Title: POM152 (Nucleoporin POM152) in Saccharomyces cerevisiae

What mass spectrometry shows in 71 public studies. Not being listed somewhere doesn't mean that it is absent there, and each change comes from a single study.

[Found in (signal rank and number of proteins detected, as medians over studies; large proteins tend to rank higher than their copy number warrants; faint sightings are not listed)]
• cultured cells — no. 1200 of 3400 (56 studies, middle half 940 to 1600)
• meiotic cells — no. 1200 of 2600 (1 study)
• colonies — no. 1300 of 2500 (1 study)

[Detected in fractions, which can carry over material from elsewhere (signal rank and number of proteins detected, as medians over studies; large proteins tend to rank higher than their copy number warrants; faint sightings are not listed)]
• cultured cells, ER membranes, Elo3 immunoisolation — no. 17 of 2100 (1 study)
• cultured cells, ER membranes, Rtn1 immunoisolation — no. 28 of 1600 (1 study)
• cultured cells, carbonate-washed membranes — no. 54 of 2900 (1 study)
• cultured cells, vacuolar membrane — no. 94 of 2600 (1 study)
• cultured cells, chromatin — no. 200 of 4300 (2 studies, 190 to 210)
• cultured cells, nucleus — no. 220 of 3400 (1 study)
• cultured cells, crude membranes — no. 230 of 3500 (1 study)
• cultured cells, vacuoles — no. 140 of 1200 (3 studies, 140 to 440)
• cultured cells, 6,000 g pellet — no. 310 of 4000 (1 study)
• cultured cells, insoluble fraction — no. 320 of 3000 (2 studies, 300 to 340)
• cultured cells, 3,000 g pellet — no. 620 of 3900 (1 study)
• cultured cells, 1,000 g pellet — no. 910 of 3900 (1 study)
• cultured cells, 12,000 g pellet — no. 1000 of 3600 (1 study)

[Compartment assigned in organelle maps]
• nuclear envelope — yeast cells

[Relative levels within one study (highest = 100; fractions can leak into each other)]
• fractions of cultured cells: ER membranes, Rtn1 immunoisolation 100, carbonate-washed membranes 31, crude membranes 12, whole 7
• fractions of cultured cells: 6,000 g pellet 100, 3,000 g pellet 51, 1,000 g pellet 33, 12,000 g pellet 18, down to cytosol 1

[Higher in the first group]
• soluble fraction of Saccharomyces cerevisiae cultures | 46 °C for 10 min vs 25 °C | 3.6× (n=3)
• Saccharomyces cerevisiae chemostat cultures at dilution rate 0.2 per hour | nitrogen limitation (C/N 30) vs carbon limitation | 1.6× (n=2)
• Saccharomyces cerevisiae chemostat cultures at dilution rate 0.2 per hour | nitrogen limitation (C/N 50) vs carbon limitation | 2× (n=2)
• Saccharomyces cerevisiae chemostat cultures at dilution rate 0.2 per hour | nitrogen limitation (C/N 115) vs carbon limitation | 2× (n=2)

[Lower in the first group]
• chromatin fraction of alpha-factor G1-arrested Saccharomyces cerevisiae cells | Zeocin vs untreated, in wild-type cells | 2.4× (n=3)
• Saccharomyces cerevisiae cells | 42 °C for 60 min vs 25 °C, Hsf1-depleted Msn2/4-deleted cells | 2.8× (n=3)
• Saccharomyces cerevisiae cells | 37 °C for 60 min vs 25 °C, Hsf1-depleted Msn2/4-deleted cells | 2.2× (n=3)
• Saccharomyces cerevisiae cells | Hsf1 depletion with Msn2/Msn4 deletion vs wild type, at 42 °C for 60 min | 2.1× (n=3)
• clarified lysate of Saccharomyces cerevisiae BY4742 cells from log-phase culture | desiccated and rehydrated soluble fraction vs total lysate | 2.2× (n=3)

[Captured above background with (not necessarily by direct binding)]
• anti-GFP pull-downs from rapamycin-treated Saccharomyces cerevisiae cells | eGFP-Atg8 pull-down (wild-type Ede1) vs untagged control | 14× (n=4)
• anti-GFP pull-downs from rapamycin-treated Saccharomyces cerevisiae cells | eGFP-Atg8 pull-down (Ede1 AIM mutant) vs untagged control | 9.6× (n=4)
• anti-GFP pull-downs from rapamycin-treated Saccharomyces cerevisiae cells | eGFP-Atg8 pull-down vs untagged control | 3.9× (n=4)
• cobalt-affinity pull-downs from UV-irradiated Saccharomyces cerevisiae W303 cells | His-Hsc82 pull-down vs untagged strain pull-down | 3.1× (n=3)
• anti-ALFA pull-downs from Saccharomyces cerevisiae cells | ALFA-tagged Lcb1 pull-down vs untagged control pull-down | 2.4× (n=3)
• streptavidin pull-downs of biotinylated proteins from isolated mitochondria of Saccharomyces cerevisiae | intermembrane space APEX vs no APEX, wild type | quantified only in WT IMS-APEX (n=4)

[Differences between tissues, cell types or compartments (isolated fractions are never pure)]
• high-speed sedimentation fractions of cross-linked lysate of Saccharomyces cerevisiae cells expressing Myc-tagged Tpk3 | pellet vs supernatant fraction, unstressed | 5.9× higher (n=3)
• Saccharomyces cerevisiae cells expressing Elo3 bait grown in SCD complete medium | Elo3-isolated ER membranes vs whole cell lysate | 19× higher (n=3)
• Saccharomyces cerevisiae cells expressing Rtn1 bait grown in SCD complete medium | Rtn1-isolated ER membranes vs whole cell lysate | 13× higher (n=3)

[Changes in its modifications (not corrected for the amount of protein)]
• S25 phosphorylation (P39685): Saccharomyces cerevisiae BY4741 cells | starvation vs exponential growth | 3.6× lower (n=2)